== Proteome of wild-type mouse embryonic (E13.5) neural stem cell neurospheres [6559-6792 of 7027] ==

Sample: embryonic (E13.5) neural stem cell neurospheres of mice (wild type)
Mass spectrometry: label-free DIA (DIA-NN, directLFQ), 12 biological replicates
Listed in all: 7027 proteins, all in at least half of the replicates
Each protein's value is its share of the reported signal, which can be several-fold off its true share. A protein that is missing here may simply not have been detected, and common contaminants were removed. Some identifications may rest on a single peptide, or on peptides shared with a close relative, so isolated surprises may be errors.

Ndufaf6 NADH dehydrogenase (ubiquinone) complex I, assembly factor 6 [A2AIL4] [1.6 ppm]
Tas2r16 Taste receptor type 2 member 16 [P59529] [1.6 ppm]
Tasor2 Protein TASOR 2 [Q5DTT3] [1.6 ppm]
Chadl Chondroadherin-like protein [E9Q7T7] [1.6 ppm]
Zbtb1 Zinc finger and BTB domain-containing protein 1 [Q91VL9] [1.6 ppm]
Smcr8 Guanine nucleotide exchange protein SMCR8 [Q3UMB5] [1.6 ppm]
Upf3a UPF3 regulator of nonsense transcripts homolog A (Yeast) [Q3ULJ3] [1.6 ppm]
Sanbr SANT and BTB domain regulator of class switch recombination [Q68FF0] [1.6 ppm]
Xkr5 XK-related protein 5 [Q5GH66] [1.6 ppm]
Wdsub1 WD repeat, SAM and U-box domain-containing protein 1 [Q9D0I6] [1.6 ppm]
Akap7 A-kinase anchor protein 7 isoform gamma [Q7TN79] [1.6 ppm]
Vps13b Intermembrane lipid transfer protein VPS13B [Q80TY5] [1.6 ppm]
Slc4a1 Band 3 anion transport protein [P04919] [1.6 ppm]
Srfbp1 Serum response factor-binding protein 1 [Q9CZ91] [1.6 ppm]
Ireb2 Iron-responsive element-binding protein 2 [Q811J3] [1.6 ppm]
Porcn Protein-serine O-palmitoleoyltransferase porcupine [Q9JJJ7] [1.6 ppm]
Antxr2 Anthrax toxin receptor 2 [Q6DFX2] [1.6 ppm]
Shq1 Protein SHQ1 homolog [Q7TMX5] [1.6 ppm]
Madd MAP kinase-activating death domain protein [Q80U28] [1.6 ppm]
Tnip1 TNFAIP3-interacting protein 1 [Q9WUU8] [1.6 ppm]
Rlf Rearranged L-myc fusion sequence [A2A7F4] [1.6 ppm]
Chfr E3 ubiquitin-protein ligase CHFR [Q810L3] [1.6 ppm]
Fchsd1 F-BAR and double SH3 domains protein 1 [Q6PFY1] [1.6 ppm]
Scel Sciellin [Q9EQG3] [1.6 ppm]
Phlda1 Pleckstrin homology-like domain family A member 1 [Q62392] [1.6 ppm]
Erg28 Ergosterol biosynthetic protein 28 homolog [Q9ERY9] [1.6 ppm]
Ebag9 Receptor-binding cancer antigen expressed on SiSo cells [Q9D0V7] [1.6 ppm]
Tsc22d1 TSC22 domain family protein 1 [P62500] [1.6 ppm]
Nckipsd NCK-interacting protein with SH3 domain [Q9ESJ4] [1.6 ppm]
Prrx1 Paired mesoderm homeobox protein 1 [P63013] [1.6 ppm]
Slc26a6 Solute carrier family 26 member 6 [Q8CIW6] [1.6 ppm]
Btbd8 BTB/POZ domain-containing protein 8 [D3YUB6] [1.5 ppm]
Hykk Hydroxylysine kinase [Q5U5V2] [1.5 ppm]
Rab40c Ras-related protein Rab-40C [Q8VHQ4] [1.5 ppm]
Q9CWU4 UPF0690 protein C1orf52 homolog [1.5 ppm]
Znf787 Zinc finger protein 787 [Q8BIF9] [1.5 ppm]
Slc12a7 Solute carrier family 12 member 7 [Q9WVL3] [1.5 ppm]
Slc26a11 Sodium-independent sulfate anion transporter [Q80ZD3] [1.5 ppm]
Ormdl3 ORM1-like protein 3 [Q9CPZ6] [1.5 ppm]
Pdp1 [Pyruvate dehydrogenase [acetyl-transferring]]-phosphatase 1, mitochondrial [Q3UV70] [1.5 ppm]
Srcin1 SRC kinase signaling inhibitor 1 [Q9QWI6] [1.5 ppm]
Epc1 Enhancer of polycomb homolog 1 [Q8C9X6] [1.5 ppm]
Tmtc2 Protein O-mannosyl-transferase TMTC2 [Q56A06] [1.5 ppm]
Notch2 Neurogenic locus notch homolog protein 2 [O35516] [1.5 ppm]
Dnah8 Dynein axonemal heavy chain 8 [Q91XQ0] [1.5 ppm]
Eppk1/Plec Epiplakin [Q8R0W0] [1.5 ppm]
Rhoq Rho-related GTP-binding protein RhoQ [Q8R527] [1.5 ppm]
Rrn3 RNA polymerase I-specific transcription initiation factor RRN3 [B2RS91] [1.5 ppm]
Smg7 Nonsense-mediated mRNA decay factor SMG7 [Q5RJH6] [1.5 ppm]
Inpp4b Type II inositol 3,4-bisphosphate 4-phosphatase [Q6P1Y8] [1.5 ppm]
Acvr2a Activin receptor type-2A [P27038] [1.5 ppm]
Tesk1 Dual specificity testis-specific protein kinase 1 [O70146] [1.5 ppm]
Ntaq1 Protein N-terminal glutamine amidohydrolase [Q80WB5] [1.5 ppm]
Slc25a44 Solute carrier family 25 member 44 [Q8BGF9] [1.5 ppm]
Btbd1 BTB/POZ domain-containing protein 1 [P58544] [1.5 ppm]
Sh3bp1 SH3 domain-binding protein 1 [P55194] [1.5 ppm]
Pomk Protein O-mannose kinase [Q3TUA9] [1.5 ppm]
Secisbp2 Selenocysteine insertion sequence-binding protein 2 [Q3U1C4] [1.5 ppm]
Aggf1 Angiogenic factor with G patch and FHA domains 1 [Q7TN31] [1.5 ppm]
Mpnd MPN domain-containing protein [Q3TV65] [1.5 ppm]
Snx7 Sorting nexin-7 [Q9CY18] [1.5 ppm]
Lmf2 Lipase maturation factor 2 [Q8C3X8] [1.5 ppm]
Abhd15 Protein ABHD15 [Q5F2F2] [1.5 ppm]
Pgap4 GPI-N-acetylgalactosamine transferase PGAP4 [Q91YV9] [1.5 ppm]
Ormdl1/Ormdl2 ORM1-like protein 1 [Q921I0] [1.5 ppm]
Rad54l DNA repair and recombination protein RAD54-like [P70270] [1.5 ppm]
Ngef Ephexin-1 [Q8CHT1] [1.5 ppm]
Cenpb Major centromere autoantigen B [P27790] [1.5 ppm]
Arid4a AT-rich interactive domain-containing protein 4A [F8VPQ2] [1.5 ppm]
Prdm10 PR domain zinc finger protein 10 [Q3UTQ7] [1.4 ppm]
Fzd1 Frizzled-1 [O70421] [1.4 ppm]
Zbtb47 Zinc finger and BTB domain containing 47 [E9PZ11] [1.4 ppm]
Slc2a13 Proton myo-inositol cotransporter [Q3UHK1] [1.4 ppm]
Celsr2 Cadherin EGF LAG seven-pass G-type receptor 2 [Q9R0M0] [1.4 ppm]
Rhobtb3 Rho-related BTB domain-containing protein 3 [Q9CTN4] [1.4 ppm]
Spty2d1 Protein SPT2 homolog [Q68FG3] [1.4 ppm]
Abcc3 ATP-binding cassette sub-family C member 3 [B2RX12] [1.4 ppm]
Fam83d Protein FAM83D [Q9D7I8] [1.4 ppm]
Kdm6a Lysine-specific demethylase 6A [O70546] [1.4 ppm]
Pphln1 Periphilin-1 [Q8K2H1] [1.4 ppm]
Nwd1 NACHT domain- and WD repeat-containing protein 1 [A6H603] [1.4 ppm]
Ubash3a Ubiquitin-associated and SH3 domain-containing protein A [Q3V3E1] [1.4 ppm]
Mapk11 Mitogen-activated protein kinase 11 [Q9WUI1] [1.4 ppm]
Fkbp11 Peptidyl-prolyl cis-trans isomerase FKBP11 [Q9D1M7] [1.4 ppm]
Pdcd2l Programmed cell death protein 2-like [Q8C5N5] [1.4 ppm]
Ascl3 Achaete-scute homolog 3 [Q9JJR7] [1.4 ppm]
Cpeb2 Cytoplasmic polyadenylation element-binding protein 2 [Q812E0] [1.4 ppm]
Tpcn1 Two pore calcium channel protein 1 [Q9EQJ0] [1.4 ppm]
Pml Protein PML [Q60953] [1.4 ppm]
Kiaa0232 Uncharacterized protein KIAA0232 [Q80U59] [1.4 ppm]
Prelp Prolargin [Q9JK53] [1.4 ppm]
Tnrc6c/Tnrc6a Trinucleotide repeat-containing gene 6C protein [Q3UHC0] [1.4 ppm]
Usp22 Ubiquitin carboxyl-terminal hydrolase 22 [Q5DU02] [1.4 ppm]
Rictor Rapamycin-insensitive companion of mTOR [Q6QI06] [1.4 ppm]
Mapk12/Mapk14/Mapk10/… Mitogen-activated protein kinase 12 [O08911] [1.4 ppm]
Klf13 Krueppel-like factor 13 [Q9JJZ6] [1.4 ppm]
Dusp23 Dual specificity protein phosphatase 23 [Q6NT99] [1.4 ppm]
F2r Proteinase-activated receptor 1 [P30558] [1.4 ppm]
Pcp4l1 Purkinje cell protein 4-like protein 1 [Q6W8Q3] [1.4 ppm]
Polr2m DNA-directed RNA polymerase II subunit GRINL1A [Q6P6I6] [1.3 ppm]
Rogdi Protein rogdi homolog [Q3TDK6] [1.3 ppm]
Csrp2 Cysteine and glycine-rich protein 2 [P97314] [1.3 ppm]
Tppp Tubulin polymerization-promoting protein [Q7TQD2] [1.3 ppm]
Slc25a33 Solute carrier family 25 member 33 [Q3TZX3] [1.3 ppm]
Akr1c19 Aldo-keto reductase family 1, member C19 [G3X9Y6] [1.3 ppm]
Pask PAS domain-containing serine/threonine-protein kinase [Q8CEE6] [1.3 ppm]
Polr1f DNA-directed RNA polymerase I subunit RPA43 [Q78WZ7] [1.3 ppm]
Ndufc1 NADH dehydrogenase [ubiquinone] 1 subunit C1, mitochondrial [Q9CQY9] [1.3 ppm]
Sipa1l1 Signal-induced proliferation-associated 1-like protein 1 [Q8C0T5] [1.3 ppm]
Usp36 Ubiquitin carboxyl-terminal hydrolase 36 [B1AQJ2] [1.3 ppm]
Dhx33 ATP-dependent RNA helicase DHX33 [Q80VY9] [1.3 ppm]
Peli2 E3 ubiquitin-protein ligase pellino homolog 2 [Q8BST6] [1.3 ppm]
Hunk Hormonally up-regulated neu tumor-associated kinase [O88866] [1.3 ppm]
Fam8a1 Family with sequence similarity 8, member A1 [Q3URQ4] [1.3 ppm]
Selenow Selenoprotein W [P63300] [1.3 ppm]
Q80X32 UPF0461 protein C5orf24 homolog [1.3 ppm]
Inava Innate immunity activator protein [Q7TN12] [1.3 ppm]
Psmb10 Proteasome subunit beta type-10 [O35955] [1.3 ppm]
Atf7 Cyclic AMP-dependent transcription factor ATF-7 [Q8R0S1] [1.3 ppm]
Spink5 Serine peptidase inhibitor, Kazal type 5 [Q148R4] [1.3 ppm]
Cdh6 Cadherin-6 [P97326] [1.3 ppm]
C1galt1c1 C1GALT1-specific chaperone 1 [Q9JMG2] [1.3 ppm]
Fv1 Friend virus susceptibility protein 1 [P70213] [1.3 ppm]
Obi1 ORC ubiquitin ligase 1 [Q8K2Y0] [1.3 ppm]
Prorp Mitochondrial ribonuclease P catalytic subunit [Q8JZY4] [1.3 ppm]
Dync2i2 Cytoplasmic dynein 2 intermediate chain 2 [Q5U4F6] [1.3 ppm]
Ppp3r2 Calcineurin subunit B type 2 [Q63811] [1.3 ppm]
Ptprb Receptor-type tyrosine-protein phosphatase beta [B2RU80] [1.3 ppm]
Sfxn2 Sideroflexin-2 [Q925N2] [1.3 ppm]
Ighd Immunoglobulin heavy constant delta [A0A0A6YW14] [1.3 ppm]
Bltp1 Bridge-like lipid transfer protein family member 1 [A2AAE1] [1.3 ppm]
Itfg2 KICSTOR complex protein ITFG2 [Q91WI7] [1.3 ppm]
Snapin SNARE-associated protein Snapin [Q9Z266] [1.2 ppm]
Arl5a ADP-ribosylation factor-like protein 5A [Q80ZU0] [1.2 ppm]
Wdr20 WD repeat-containing protein 20 [Q3UWE6] [1.2 ppm]
Ptov1 Prostate tumor-overexpressed gene 1 protein homolog [Q91VU8] [1.2 ppm]
Lrch1 Leucine-rich repeat and calponin homology domain-containing protein 1 [P62046] [1.2 ppm]
Hectd2 Probable E3 ubiquitin-protein ligase HECTD2 [Q8CDU6] [1.2 ppm]
Cmc1 COX assembly mitochondrial protein homolog [Q9CPZ8] [1.2 ppm]
Gzf1 GDNF-inducible zinc finger protein 1 [Q4VBD9] [1.2 ppm]
Zdhhc8 Palmitoyltransferase ZDHHC8 [Q5Y5T5] [1.2 ppm]
Srebf1 Sterol regulatory element-binding protein 1 [Q9WTN3] [1.2 ppm]
Clock Circadian locomoter output cycles protein kaput [O08785] [1.2 ppm]
Stk38l Serine/threonine-protein kinase 38-like [Q7TSE6] [1.2 ppm]
Agtpbp1 Cytosolic carboxypeptidase 1 [Q641K1] [1.2 ppm]
Crlf1 Cytokine receptor-like factor 1 [Q9JM58] [1.2 ppm]
Taf8 Transcription initiation factor TFIID subunit 8 [Q9EQH4] [1.2 ppm]
Wrap73 WD repeat-containing protein WRAP73 [Q9JM98] [1.2 ppm]
Brwd1 Bromodomain and WD repeat-containing protein 1 [Q921C3] [1.2 ppm]
Kbtbd4 Kelch repeat and BTB domain-containing protein 4 [Q8R179] [1.2 ppm]
Kctd18 Potassium channel tetramerisation domain containing 18 [E0CZ26] [1.2 ppm]
Hhip Hedgehog-interacting protein [Q7TN16] [1.2 ppm]
Ptcd1 Pentatricopeptide repeat-containing protein 1, mitochondrial [Q8C2E4] [1.1 ppm]
Tsc22d2 TSC22 domain family protein 2 [E9Q7M2] [1.1 ppm]
Znf800 Zinc finger protein 800 [Q0VEE6] [1.1 ppm]
Cdc26 Anaphase-promoting complex subunit CDC26 [Q99JP4] [1.1 ppm]
Tpst1 Protein-tyrosine sulfotransferase 1 [O70281] [1.1 ppm]
Eapp E2F-associated phosphoprotein [Q5BU09] [1.1 ppm]
Syap1 Synapse-associated protein 1 [Q9D5V6] [1.1 ppm]
Prkce Protein kinase C epsilon type [P16054] [1.1 ppm]
Ip6k3 Inositol hexakisphosphate kinase 3 [Q8BWD2] [1.1 ppm]
Tspan15 Tetraspanin-15 [F7BWT7] [1.1 ppm]
2310061I04Rik RIKEN cDNA 2310061I04 gene [B8JJ69] [1.1 ppm]
Zcchc9 Zinc finger CCHC domain-containing protein 9 [Q8R1J3] [1.1 ppm]
Kifc3 Kinesin-like protein KIFC3 [O35231] [1.1 ppm]
Zbtb14 Zinc finger and BTB domain-containing protein 14 [Q08376] [1.1 ppm]
Pdk4 [Pyruvate dehydrogenase (acetyl-transferring)] kinase isozyme 4, mitochondrial [O70571] [1.1 ppm]
Ttc17 Tetratricopeptide repeat protein 17 [E9PVB5] [1.1 ppm]
Trim13 E3 ubiquitin-protein ligase TRIM13 [Q9CYB0] [1.1 ppm]
Arel1 Apoptosis-resistant E3 ubiquitin protein ligase 1 [Q8CHG5] [1.1 ppm]
Tsen2 tRNA-splicing endonuclease subunit Sen2 [Q6P7W5] [1.1 ppm]
Plpp7 Inactive phospholipid phosphatase 7 [Q91WB2] [1.1 ppm]
Msl3 MSL complex subunit 3 [Q9WVG9] [1.1 ppm]
Glce D-glucuronyl C5-epimerase [Q9EPS3] [1.1 ppm]
Cdkn1b Cyclin-dependent kinase inhibitor 1B [P46414] [1.1 ppm]
Adam22 Disintegrin and metalloproteinase domain-containing protein 22 [Q9R1V6] [1.1 ppm]
Ralgps1 Ras-specific guanine nucleotide-releasing factor RalGPS1 [A2AR50] [1.1 ppm]
Vsig10 V-set and immunoglobulin domain-containing protein 10 [D3YX43] [1.1 ppm]
Tecta Alpha-tectorin [O08523] [1.1 ppm]
Cyb5d2 Neuferricin [Q5SSH8] [1.1 ppm]
Mt1 Metallothionein-1 [P02802] [1.1 ppm]
Edem2 ER degradation-enhancing alpha-mannosidase-like protein 2 [Q8BJT9] [1.1 ppm]
Plekhm1 Pleckstrin homology domain-containing family M member 1 [Q7TSI1] [1.1 ppm]
Tti2 TELO2-interacting protein 2 [Q8BGV4] [1.1 ppm]
Lrp8 Low-density lipoprotein receptor-related protein 8 [Q924X6] [1.1 ppm]
Shisa4 Protein shisa-4 [Q8CA71] [1.1 ppm]
Cks1b Cyclin-dependent kinases regulatory subunit 1 [P61025] [1.1 ppm]
Syce2 Synaptonemal complex central element protein 2 [Q505B8] [1.1 ppm]
Peg10 Retrotransposon-derived protein PEG10 [Q7TN75] [1 ppm]
Dhx40 Probable ATP-dependent RNA helicase DHX40 [Q6PE54] [1 ppm]
Cdk19 Cyclin-dependent kinase 19 [Q8BWD8] [1 ppm]
Lsm3 U6 snRNA-associated Sm-like protein LSm3 [P62311] [1 ppm]
Dda1 DET1- and DDB1-associated protein 1 [Q9D9Z5] [1 ppm]
Itpk1 Inositol-tetrakisphosphate 1-kinase [Q8BYN3] [1 ppm]
Ankrd48 Ankyrin repeat domain 48 [D3Z4K0] [1 ppm]
Usp54 Ubiquitin carboxyl-terminal hydrolase 54 [Q8BL06] [1 ppm]
Cdan1 Codanin-1 [Q8CC12] [1 ppm]
Rybp RING1 and YY1-binding protein [Q8CCI5] [1 ppm]
Arhgef9/Spata13/Arhgef4 Rho guanine nucleotide exchange factor 9 [Q3UTH8] [1 ppm]
Rad51c DNA repair protein RAD51 homolog 3 [Q924H5] [1 ppm]
Thtpa Thiamine-triphosphatase [Q8JZL3] [1 ppm]
Ogg1 N-glycosylase/DNA lyase [O08760] [1 ppm]
Slc23a2 Solute carrier family 23 member 2 [Q9EPR4] [1 ppm]
Gnb3 Guanine nucleotide-binding protein G(I)/G(S)/G(T) subunit beta-3 [Q61011] [1 ppm]
Gpr180 Integral membrane protein GPR180 [Q8BPS4] [1 ppm]
Slc9a8 Sodium/hydrogen exchanger 8 [Q8R4D1] [0.99 ppm]
Sec61g Protein transport protein Sec61 subunit gamma [P60060] [0.99 ppm]
Rnf167 E3 ubiquitin-protein ligase RNF167 [Q91XF4] [0.99 ppm]
Mpp7 MAGUK p55 subfamily member 7 [Q8BVD5] [0.99 ppm]
Gemin8 Gem-associated protein 8 [Q8BHE1] [0.98 ppm]
Ptpn4 Tyrosine-protein phosphatase non-receptor type 4 [Q9WU22] [0.98 ppm]
Cacul1 CDK2-associated and cullin domain-containing protein 1 [Q8R0X2] [0.98 ppm]
Ttf1 Transcription termination factor 1 [Q62187] [0.98 ppm]
Brwd3 Bromodomain and WD repeat-containing protein 3 [A2AHJ4] [0.98 ppm]
Nfat5 Nuclear factor of activated T-cells 5 [Q9WV30] [0.98 ppm]
Stmn3 Stathmin-3 [O70166] [0.97 ppm]
PcgF3 Polycomb group RING finger protein 3 [Q8BTQ0] [0.97 ppm]
Tmem63a Mechanosensitive cation channel TMEM63A [Q91YT8] [0.97 ppm]
rp9 Retinitis pigmentosa 9 protein homolog [P97762] [0.97 ppm]
Sdc3 Syndecan-3 [Q64519] [0.97 ppm]
Spred3 Sprouty-related, EVH1 domain-containing protein 3 [Q6P6N5] [0.96 ppm]
Zc3h7a Zinc finger CCCH type containing 7 A [E9PWW6] [0.96 ppm]
Ap4e1 AP-4 complex subunit epsilon-1 [Q80V94] [0.96 ppm]
Mcm8 DNA helicase MCM8 [Q9CWV1] [0.96 ppm]
Hspa12a Heat shock 70 kDa protein 12A [Q8K0U4] [0.96 ppm]
Camk1d Calcium/calmodulin-dependent protein kinase type 1D [Q8BW96] [0.95 ppm]
Rtkn2 Rhotekin-2 [Q14B46] [0.95 ppm]
Hpcal1 Hippocalcin-like protein 1 [P62748] [0.95 ppm]
Ica1 Islet cell autoantigen 1 [P97411] [0.95 ppm]
L3mbtl3 Lethal(3)malignant brain tumor-like protein 3 [Q8BLB7] [0.95 ppm]
Sema4c Semaphorin-4C [Q64151] [0.94 ppm]
Stk16 Serine/threonine-protein kinase 16 [O88697] [0.94 ppm]
Cep350 Centrosome-associated protein 350 [E9Q309] [0.94 ppm]
Tmem167b Protein kish-B [Q80X45] [0.94 ppm]